## Homo sapiens cDNA FLJ59033, highly similar to Protein disulfide-isomerase (B4DLN6)

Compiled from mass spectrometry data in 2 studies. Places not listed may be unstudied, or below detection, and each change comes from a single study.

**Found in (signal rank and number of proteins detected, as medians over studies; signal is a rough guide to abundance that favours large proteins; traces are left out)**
  Mast97 cells — #120 of 8700 (1 study)
  MAST109 cells — #130 of 8700 (1 study)
  KCNR cells — #170 of 8700 (1 study)
  SEM cells — #360 of 8100 (1 study)